Sus scrofa ACTR8, Choline dehydrogenase

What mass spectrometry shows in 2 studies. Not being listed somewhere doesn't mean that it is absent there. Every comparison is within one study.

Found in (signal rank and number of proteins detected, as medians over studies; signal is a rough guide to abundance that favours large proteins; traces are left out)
- caudate nucleus | #1900 of 5100 (1 study)
- granulosa cells | #2000 of 4300 (1 study)
- cerebral cortex | #2300 of 4600 (1 study)